**Homo sapiens MALRD1 – MAM and LDL-receptor class A domain-containing protein 1**

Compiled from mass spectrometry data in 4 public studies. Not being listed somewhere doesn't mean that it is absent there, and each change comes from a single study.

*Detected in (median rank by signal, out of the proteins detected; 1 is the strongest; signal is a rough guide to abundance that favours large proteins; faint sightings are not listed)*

* urine [rank 1300 of 2000 (1 study)]
* A2780 cells [rank 5000 of 7300 (1 study)]

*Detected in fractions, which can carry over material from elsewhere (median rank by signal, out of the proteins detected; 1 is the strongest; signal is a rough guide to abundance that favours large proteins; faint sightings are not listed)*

* MCF-12F cells, mitochondria [rank 380 of 2100 (1 study)]

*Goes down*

* extracellular vesicles isolated from human amniotic fluid; term vs second trimester gestation: quantified only in Second trimester (n=6)